**COP9 signalosome complex subunit 1 (I79_002425), Cricetulus griseus**

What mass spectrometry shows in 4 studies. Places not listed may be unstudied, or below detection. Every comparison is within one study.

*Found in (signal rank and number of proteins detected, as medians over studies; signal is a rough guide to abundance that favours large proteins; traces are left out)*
  CHO-K1 cells  no. 1100 of 4400 (3 studies, 670 to 1300)
  V79 cells  no. 1300 of 2200 (1 study)
  CHO-K1GS cells  no. 2000 of 4700 (1 study)